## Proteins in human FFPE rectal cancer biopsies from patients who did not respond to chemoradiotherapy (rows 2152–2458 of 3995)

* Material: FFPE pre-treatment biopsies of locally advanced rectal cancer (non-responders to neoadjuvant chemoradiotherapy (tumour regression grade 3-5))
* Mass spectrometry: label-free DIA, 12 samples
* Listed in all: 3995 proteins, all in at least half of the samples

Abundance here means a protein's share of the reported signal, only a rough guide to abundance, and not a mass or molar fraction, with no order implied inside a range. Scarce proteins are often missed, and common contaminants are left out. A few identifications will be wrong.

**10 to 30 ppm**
AACS (Acetoacetyl-CoA synthetase); AAMDC (Mth938 domain-containing protein); ABCC1 (Multidrug resistance-associated protein 1); ABCD3 (ATP-binding cassette sub-family D member 3); ACSF2 (Medium-chain acyl-CoA ligase ACSF2, mitochondrial); ACSL3 (Fatty acid CoA ligase Acsl3); ACSS2 (Acetyl-coenzyme A synthetase, cytoplasmic); ACTR10 (Actin-related protein 10); ADD1 (Alpha-adducin); ADD3 (Gamma-adducin); ADISSP (Adipose-secreted signaling protein); ADPGK (ADP-dependent glucokinase); AFG3L2 (Mitochondrial inner membrane m-AAA protease component AFG3L2); AGA (N(4)-(beta-N-acetylglucosaminyl)-L-asparaginase); AGPS (Alkyldihydroxyacetonephosphate synthase, peroxisomal); AGT (Angiotensinogen); AHSG (Alpha-2-HS-glycoprotein); AIMP2 (Aminoacyl tRNA synthase complex-interacting multifunctional protein 2); AKR7A3 (Aldo-keto reductase family 7 member A3); ALDH1L1 (Cytosolic 10-formyltetrahydrofolate dehydrogenase).
ANG (Angiogenin); AP2A2/AP2A1 (AP-2 complex subunit alpha-2); AP3S1 (AP-3 complex subunit sigma-1); APOA2 (Apolipoprotein A-II); APOH (Beta-2-glycoprotein 1); ARFGAP2 (ADP-ribosylation factor GTPase-activating protein 2); ARMC10 (Armadillo repeat-containing protein 10); ASCC1 (Activating signal cointegrator 1 complex subunit 1); ATP5MJ (ATP synthase F(0) complex subunit j, mitochondrial); ATP6AP2 (Renin receptor); ATP6V1D (V-type proton ATPase subunit D); AVL9 (Late secretory pathway protein AVL9 homolog); B3GNT7 (UDP-GlcNAc:betaGal beta-1,3-N-acetylglucosaminyltransferase 7); B4GALT1 (Beta-1,4-galactosyltransferase 1); BCL2L15 (Bcl-2-like protein 15); BID (BH3-interacting domain death agonist); BLOC1S1 (Biogenesis of lysosome-related organelles complex 1 subunit 1); BLOC1S2 (Biogenesis of lysosome-related organelles complex 1 subunit 2); BTF3L4 (Transcription factor BTF3 homolog 4); C4BPA (C4b-binding protein alpha chain).
C8G (Complement component C8 gamma chain); CARS2 (Probable cysteine--tRNA ligase, mitochondrial); CCDC134 (Coiled-coil domain-containing protein 134); CD55 (Complement decay-accelerating factor); CD63 (CD63 antigen); CDK5RAP3 (CDK5 regulatory subunit-associated protein 3); CEACAM1 (Cell adhesion molecule CEACAM1); CELF2 (CUGBP Elav-like family member 2); CES1P1 (Putative inactive carboxylesterase 4); CFAP20 (Cilia- and flagella-associated protein 20); CFD (Complement factor D); CLINT1 (Clathrin interactor 1); CLUH (Clustered mitochondria protein homolog); CNN3 (Calponin-3); COG7 (Conserved oligomeric Golgi complex subunit 7); COL12A1 (Collagen alpha-1(XII) chain); COQ8A (Atypical kinase COQ8A, mitochondrial); COX15 (Heme A synthase COX15); COX6A1 (Cytochrome c oxidase subunit 6A1, mitochondrial); COX7A2L (Cytochrome c oxidase subunit 7A2-like, mitochondrial).
CPS1 (Carbamoyl-phosphate synthase [ammonia], mitochondrial); CRAT (Carnitine O-acetyltransferase); CSDE1 (Cold shock domain-containing protein E1); CSK (Tyrosine-protein kinase CSK); CTSH (Pro-cathepsin H); CYFIP1 (Cytoplasmic FMR1-interacting protein 1); CYP27A1 (Sterol 26-hydroxylase, mitochondrial); CYP51A1 (Lanosterol 14-alpha demethylase); DBN1 (Drebrin); DDI2 (Protein DDI1 homolog 2); DDX23 (Probable ATP-dependent RNA helicase DDX23); DHCR7 (7-dehydrocholesterol reductase); DHRS1 (Dehydrogenase/reductase SDR family member 1); DHRS3 (Short-chain dehydrogenase/reductase 3); DNAJC9 (DnaJ homolog subfamily C member 9); DNASE2 (Deoxyribonuclease-2-alpha); EIF1 (Eukaryotic translation initiation factor 1); EIF2B5 (Translation initiation factor eIF2B subunit epsilon); EIF3J (Eukaryotic translation initiation factor 3 subunit J); EIF5B (Eukaryotic translation initiation factor 5B).
EIPR1 (EARP and GARP complex-interacting protein 1); ELOC (Elongin-C); EMC1 (ER membrane protein complex subunit 1); EMC7 (Endoplasmic reticulum membrane protein complex subunit 7); EMC8 (ER membrane protein complex subunit 8); EML4 (Echinoderm microtubule-associated protein-like 4); ENDOD1 (Endonuclease domain-containing 1 protein); ENTPD1 (Ectonucleoside triphosphate diphosphohydrolase 1); EPDR1 (Mammalian ependymin-related protein 1); ERMP1 (Endoplasmic reticulum metallopeptidase 1); EXOSC3 (Exosome complex component RRP40); EXOSC6 (Exosome complex component MTR3); FAF1 (FAS-associated factor 1); FAM98B (Protein FAM98B); FCGRT (IgG receptor FcRn large subunit p51); FERMT1 (Fermitin family homolog 1); FGL2 (Fibroleukin); GADD45GIP1 (Large ribosomal subunit protein mL64); GAL3ST2 (Galactose-3-O-sulfotransferase 2); GALNT2 (Polypeptide N-acetylgalactosaminyltransferase 2).
GALNT4 (Polypeptide N-acetylgalactosaminyltransferase 4); GC (Vitamin D-binding protein); GIMAP1 (GTPase IMAP family member 1); GLRX5 (Glutaredoxin-related protein 5, mitochondrial); GMPR/GMPR2 (GMP reductase 1); GNG2 (Guanine nucleotide-binding protein G(I)/G(S)/G(O) subunit gamma-2); GOLGA7 (Golgin subfamily A member 7); GOLM2 (Protein GOLM2); GPT (Alanine aminotransferase 1); GRN (Progranulin); GRSF1 (G-rich sequence factor 1); GTF2A2 (Transcription initiation factor IIA subunit 2); GTPBP10 (GTP-binding protein 10); HACD2 (Very-long-chain (3R)-3-hydroxyacyl-CoA dehydratase 2); HAT1 (Histone acetyltransferase type B catalytic subunit); HAX1 (HCLS1-associated protein X-1); HCCS (Holocytochrome c-type synthase); HCFC1 (Host cell factor 1); HLA-DPA1 (HLA class II histocompatibility antigen, DP alpha 1 chain); HMBS (Porphobilinogen deaminase).
HMGA1 (High mobility group protein HMG-I/HMG-Y); HMOX1 (Heme oxygenase 1); HMOX2 (Heme oxygenase 2); HPCAL1 (Hippocalcin-like protein 1); HSPA2 (Heat shock-related 70 kDa protein 2); HSPBP1 (Hsp70-binding protein 1); IFI16 (Gamma-interferon-inducible protein 16); IFI35 (Interferon-induced 35 kDa protein); IGBP1 (Immunoglobulin-binding protein 1); IGHV3-30/IGHV3-30-5 (Immunoglobulin heavy variable 3-30); IGHV3-7 (Immunoglobulin heavy variable 3-7); IL4I1 (L-amino-acid oxidase); IMMT (MICOS complex subunit MIC60); IMP3 (U3 small nucleolar ribonucleoprotein protein IMP3); IMPA2 (Inositol monophosphatase 2); IMPDH1 (Inosine-5'-monophosphate dehydrogenase 1); INF2 (Inverted formin-2); IRF2BP2 (Interferon regulatory factor 2-binding protein 2); ISG15 (Ubiquitin-like protein ISG15); ISYNA1 (Inositol-3-phosphate synthase 1).
ITGAV (Integrin alpha-V); JPT2 (Jupiter microtubule associated homolog 2); KIF13B (Kinesin-like protein KIF13B); KIF5B (Kinesin-1 heavy chain); KPNA2 (Importin subunit alpha-1); KRAS (GTPase KRas); L2HGDH (L-2-hydroxyglutarate dehydrogenase, mitochondrial); LARS2 (Leucine--tRNA ligase, mitochondrial); LLGL2 (LLGL scribble cell polarity complex component 2); LONP1 (Lon protease homolog, mitochondrial); LPCAT2 (Lysophosphatidylcholine acyltransferase 2); LRG1 (Leucine-rich alpha-2-glycoprotein); LSM14A (Protein LSM14 homolog A); LSP1 (Lymphocyte-specific protein 1); LZIC (Protein LZIC); M6PR (Cation-dependent mannose-6-phosphate receptor); MANF (Mesencephalic astrocyte-derived neurotrophic factor); MAPK14 (Mitogen-activated protein kinase 14); MAVS (Mitochondrial antiviral-signaling protein); MBNL1 (Muscleblind-like protein 1).
MBOAT7 (Membrane-bound acylglycerophosphatidylinositol O-acyltransferase MBOAT7); MCAM (Cell surface glycoprotein MUC18); MCM4 (DNA replication licensing factor MCM4); MECR (Enoyl-[acyl-carrier-protein] reductase, mitochondrial); METAP2 (Methionine aminopeptidase 2); MFF (Mitochondrial fission factor); MICOS13 (MICOS complex subunit MIC13); MMP14 (Matrix metalloproteinase-14); MOB2 (MOB kinase activator 2); MRPS11 (Small ribosomal subunit protein uS11m); MRPS25 (Small ribosomal subunit protein mS25); MRPS30 (Large ribosomal subunit protein mL65); MRRF (Ribosome-recycling factor, mitochondrial); MT-ATP8 (ATP synthase F(0) complex subunit 8); MT2A/MT1E/MT1G/… (Metallothionein-2); MTCH1 (Mitochondrial carrier homolog 1); MTFP1 (Mitochondrial fission process protein 1); MUC1 (Mucin-1); MYD88 (Myeloid differentiation primary response protein MyD88); MYOF (Myoferlin).
NADK2 (NAD kinase 2, mitochondrial); NAE1 (NEDD8-activating enzyme E1 regulatory subunit); NAGLU (Alpha-N-acetylglucosaminidase); NCF4 (Neutrophil cytosol factor 4); NCK2 (Cytoplasmic protein NCK2); NCOA5 (Nuclear receptor coactivator 5); NDUFAF2 (NADH dehydrogenase [ubiquinone] 1 alpha subcomplex assembly factor 2); NDUFS6 (NADH dehydrogenase [ubiquinone] iron-sulfur protein 6, mitochondrial); NENF (Neudesin); NFS1 (Cysteine desulfurase); NHLRC2 (NHL repeat-containing protein 2); NNT (NAD(P) transhydrogenase, mitochondrial); NOB1 (RNA-binding protein NOB1); NOMO2 (BOS complex subunit NOMO2); NOP56 (Nucleolar protein 56); NOP9 (Nucleolar protein 9); NR2C2AP (Nuclear receptor 2C2-associated protein); NRDC (Nardilysin); NRF1 (Nuclear respiratory factor 1); NRM (Nurim).
NSDHL (Sterol-4-alpha-carboxylate 3-dehydrogenase, decarboxylating); NUDT2 (Bis(5'-nucleosyl)-tetraphosphatase [asymmetrical]); NUMA1 (Nuclear mitotic apparatus protein 1); NUP54 (Nucleoporin p54); NXF1 (Nuclear RNA export factor 1); OPA1 (Dynamin-like GTPase OPA1, mitochondrial); ORMDL3 (ORM1-like protein 3); P0DOX7 (Immunoglobulin kappa light chain); P3H1 (Prolyl 3-hydroxylase 1); PAIP1 (Polyadenylate-binding protein-interacting protein 1); PCNP (PEST proteolytic signal-containing nuclear protein); PCYT1A (Choline-phosphate cytidylyltransferase A); PDE12 (2',5'-phosphodiesterase 12); PDK3 ([Pyruvate dehydrogenase (acetyl-transferring)] kinase isozyme 3, mitochondrial); PDLIM3 (PDZ and LIM domain protein 3); PDXP (Chronophin); PDZD11 (PDZ domain-containing protein 11); PEF1 (Peflin); PEX6 (Peroxisomal ATPase PEX6); PHF5A (PHD finger-like domain-containing protein 5A).
PHPT1 (14 kDa phosphohistidine phosphatase); PIP4K2C (Phosphatidylinositol 5-phosphate 4-kinase type-2 gamma); PITPNA (Phosphatidylinositol transfer protein alpha isoform); PML (Protein PML); POFUT2 (GDP-fucose protein O-fucosyltransferase 2); POLDIP3 (Polymerase delta-interacting protein 3); PPM1A (Protein phosphatase 1A); PPM1B (Protein phosphatase 1B); PPP3CC/PPP3CA (Serine/threonine-protein phosphatase 2B catalytic subunit gamma isoform); PRCP (Lysosomal Pro-X carboxypeptidase); PRNP (Major prion protein); PRPSAP2 (Phosphoribosyl pyrophosphate synthase-associated protein 2); PRRC2A (Protein PRRC2A); PRXL2A (Peroxiredoxin-like 2A); PRXL2B (Prostamide/prostaglandin F synthase); PSAT1 (Phosphoserine aminotransferase); PTER (N-acetyltaurine hydrolase); PTPN11 (Tyrosine-protein phosphatase non-receptor type 11); PTPRC (Receptor-type tyrosine-protein phosphatase C); PXMP2 (Peroxisomal membrane protein 2).
PYCR1 (Pyrroline-5-carboxylate reductase 1, mitochondrial); QNG1 (Queuosine 5'-phosphate N-glycosylase/hydrolase); QPCTL (Glutaminyl-peptide cyclotransferase-like protein); RAB13 (Ras-related protein Rab-13); RAB27B (Ras-related protein Rab-27B); RAB8B (Ras-related protein Rab-8B); RABL6 (Rab-like protein 6); RAP1A (Ras-related protein Rap-1A); RAP1GDS1 (Rap1 GTPase-GDP dissociation stimulator 1); RBM4B/RBM4 (RNA-binding protein 4B); RTN4IP1 (NAD(P)H oxidoreductase RTN4IP1, mitochondrial); RUSF1 (RUS family member 1); SDF2L1 (Stromal cell-derived factor 2-like protein 1); SDF4 (45 kDa calcium-binding protein); SEC61G (Protein transport protein Sec61 subunit gamma); SEPTIN8 (Septin-8); SF3A3 (Splicing factor 3A subunit 3); SF3B1 (Splicing factor 3B subunit 1); SH3BP1 (SH3 domain-binding protein 1); SLC12A2 (Solute carrier family 12 member 2).
SLC1A5 (Neutral amino acid transporter B(0)); SLC25A4 (ADP/ATP translocase 1); SMS (Spermine synthase); SMTN (Smoothelin); SNX15 (Sorting nexin-15); SNX25 (Sorting nexin-25); SNX27 (Sorting nexin-27); SNX5 (Sorting nexin-5); SON (Protein SON); SORBS3 (Vinexin); SPINT1 (Kunitz-type protease inhibitor 1); SRP19 (Signal recognition particle 19 kDa protein); SRPRA (Signal recognition particle receptor subunit alpha); SRRT (Serrate RNA effector molecule homolog); SSR3 (Translocon-associated protein subunit gamma); STAT3 (Signal transducer and activator of transcription 3); STX5 (Syntaxin-5); STX6 (Syntaxin-6); SUSD2 (Sushi domain-containing protein 2); TBCC (Tubulin-specific chaperone C).
TBXAS1 (Thromboxane-A synthase); TCEA1 (Transcription elongation factor A protein 1); THG1L (Probable tRNA(His) guanylyltransferase); TIMM23 (Mitochondrial import inner membrane translocase subunit Tim23); TIMM9 (Mitochondrial import inner membrane translocase subunit Tim9); TJP2 (Tight junction protein 2); TM9SF2 (Transmembrane 9 superfamily member 2); TMED3 (Transmembrane emp24 domain-containing protein 3); TMEM9B (Transmembrane protein 9B); TOLLIP (Toll-interacting protein); TOP1 (DNA topoisomerase 1); TOR1B (Torsin-1B); TRAM1 (Translocating chain-associated membrane protein 1); TRAPPC1 (Trafficking protein particle complex subunit 1); TRIM47 (E3 ubiquitin-protein ligase TRIM47); TRNT1 (CCA tRNA nucleotidyltransferase 1, mitochondrial); UBA5 (Ubiquitin-like modifier-activating enzyme 5); UQCC2 (Ubiquinol-cytochrome c reductase complex assembly factor 2); USP7 (Ubiquitin carboxyl-terminal hydrolase 7); VBP1 (Prefoldin subunit 3).
VKORC1L1 (Vitamin K epoxide reductase complex subunit 1-like protein 1); WBP11 (WW domain-binding protein 11); WDFY1 (WD repeat and FYVE domain-containing protein 1); WDR82 (WD repeat-containing protein 82); YARS2 (Tyrosine--tRNA ligase, mitochondrial); YES1/SRC (Tyrosine-protein kinase Yes); ZC3H15 (Zinc finger CCCH domain-containing protein 15).